## Prkar1b – cAMP-dependent protein kinase type I-beta regulatory subunit in Mus musculus

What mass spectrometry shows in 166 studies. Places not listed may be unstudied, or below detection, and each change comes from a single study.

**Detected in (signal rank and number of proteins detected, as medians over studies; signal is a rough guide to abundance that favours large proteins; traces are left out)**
- nucleus accumbens	no. 890 of 5400 (1 study)
- hippocampal neurons	no. 1400 of 8000 (1 study)
- quadriceps muscle	no. 990 of 4000 (1 study)
- prefrontal cortex	no. 1300 of 5600 (4 studies, 600 to 1900)
- forebrain excitatory neurons	no. 1200 of 4700 (1 study)
- pancreatic islets	no. 1400 of 5900 (5 studies, 1100 to 2600)
- hypothalamus	no. 1500 of 6000 (5 studies, 830 to 2200)
- midbrain	no. 1400 of 5100 (1 study)
- cerebral cortex	no. 1400 of 4800 (14 studies, middle half 1200 to 1800)
- frontal cortex	no. 1500 of 5400 (2 studies, 1400 to 1500)
- primary neurons	no. 1900 of 9200 (1 study)
- thalamus	no. 1900 of 8800 (1 study)
- cortico-hippocampal neurons	no. 1400 of 3800 (1 study)
- ventral tegmental area	no. 1300 of 3200 (1 study)
- dorsal root ganglion	no. 2000 of 7900 (3 studies, 2000 to 2400)
- brain	no. 1700 of 5000 (40 studies, middle half 1200 to 2400)
- cerebellum	no. 1900 of 6000 (7 studies, 1400 to 2900)
- medial prefrontal cortex	no. 1300 of 2400 (1 study)
- motor cortex	no. 1200 of 2100 (1 study)
- hippocampal CA pyramidal cell layer	no. 1600 of 3800 (1 study)
- corpus callosum	no. 1900 of 5100 (2 studies, 1700 to 2200)
- hippocampal graft (Homo sapiens with Mus musculus)	no. 2400 of 7600 (1 study)
- olfactory bulb	no. 2000 of 5200 (2 studies, 1700 to 2200)
- hippocampus	no. 1900 of 4400 (36 studies, middle half 1600 to 2200)
- MIN6 cells	no. 2100 of 5600 (2 studies, 2000 to 2300)
- dentate gyrus	no. 2000 of 4700 (1 study)
- MII oocytes	no. 2200 of 5200 (2 studies, 2100 to 2200)
- inhibitory forebrain neurons	no. 1900 of 3800 (1 study)
- spinal cord	no. 1900 of 3400 (4 studies, 1300 to 2400)
- late 2-cell embryo	no. 2400 of 5200 (2 studies, 2200 to 2500)
- mixed forebrain culture	no. 1900 of 3300 (1 study)
- brainstem	no. 2300 of 5000 (2 studies, 1900 to 2800)
- striatum	no. 2500 of 5700 (7 studies, 1700 to 3000)
- colon (Mus musculus with Citrobacter rodentium)	no. 2300 of 4700 (1 study)
- late 1-cell embryo	no. 2500 of 5200 (2 studies, 1900 to 3000)
- neural retina	no. 2700 of 6200 (2 studies, 2500 to 3000)
- cortical neurons (Mus musculus with West Nile virus)	no. 2400 of 4800 (1 study)
- cortex	no. 2600 of 5400 (2 studies, 1600 to 3600)
- cortical neurons	no. 2500 of 4900 (7 studies, 1200 to 4200)
- dentate gyrus granule cell layer	no. 2400 of 3700 (1 study)
- cultured hippocampal neurons	no. 2700 of 4400 (1 study)
- retina	no. 3000 of 4800 (7 studies, 1900 to 3500)
- lung	no. 4300 of 8400 (3 studies, 3900 to 5200)
- liver	no. 3600 of 5300 (3 studies, 2300 to 6200)
- spleen	no. 4500 of 8300 (2 studies, 4300 to 4700)
- ML-1 cells	no. 4300 of 7000 (1 study)
- mammary xenograft tumor (Homo sapiens with Mus musculus)	no. 5300 of 8300 (1 study)
- kidney	no. 5500 of 8200 (3 studies, 1300 to 6200)

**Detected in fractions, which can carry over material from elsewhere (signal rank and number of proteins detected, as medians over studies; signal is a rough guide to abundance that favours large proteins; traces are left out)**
- cerebral cortex, cytosol	no. 990 of 8200 (1 study)
- cerebral cortex, synaptosomes	no. 1000 of 6400 (2 studies, 990 to 1000)
- hippocampus, cytosol	no. 1300 of 7800 (1 study)
- hippocampus, synaptosomes	no. 1300 of 6400 (2 studies, 1200 to 1300)
- brain, synaptoneurosomes	no. 1100 of 4300 (1 study)
- cortical neuron soma, soma	no. 1400 of 5800 (1 study)
- striatum, synaptosomes	no. 1700 of 7800 (1 study)
- cerebral cortex, synaptoneurosomes	no. 2400 of 8600 (1 study)

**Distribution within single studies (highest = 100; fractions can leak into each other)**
- brain 100, liver 14, kidney 9
- brain 100, kidney 18, liver 18
- brain 100
- dorsal root ganglion 100, dorsal spinal cord 90, sciatic nerve 18

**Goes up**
- Atg16l1 knockout (tamoxifen) vs wild type (ethanol) [primary cortico-hippocampal neurons from Atg16l1flox:CAG-CreTmx mice cultured in vitro]: 1.8× (n=3)
- oxaliplatin (50 uM, 48 h) vs vehicle [cultured dorsal root ganglion explants of adult wild-type mice]: 1.6× (n=4)
- P0 vs E17 [neocortex lysate of CD-1 mice]: 1.7× (n=3)
- beta-cell Atg7 knockout vs littermate control [islets of Langerhans from young adult mice]: 2× (n=3)
- homozygous Pdx1 P33T mutation vs wild type [isolated pancreatic islets of 14-week-old male chow-fed C57BL/6N mice, cultured 24-48 h]: 2.1× (n=6)
- 4 weeks vs 1 week of age [spleen of C57BL/6J mice]: 2× (n=10)

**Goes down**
- Mov10l1 conditional knockout vs littermate control [testes of adult mice]: 1.7× (n=5)

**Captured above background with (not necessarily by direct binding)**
- GRIA2 BioID pull-down vs luciferase BioID control [BioID streptavidin pull-downs from cultured mouse cortical neurons]: 2.5× (n=3)

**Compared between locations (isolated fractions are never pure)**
- cerebellum vs frontal cortex [Mus musculus]: 1.5× lower (n=8)
- kidney vs brain [Mus musculus]: 12× lower (n=2)
- kidney vs brain [Mus musculus]: 5.7× lower (n=2)
- liver vs brain [Mus musculus]: 7.2× lower (n=2)
- liver vs brain [Mus musculus]: 5.7× lower (n=2)
- lung vs liver, ZT7 [Mus musculus nuclear extract]: quantified only in Lung ZT7 (n=3)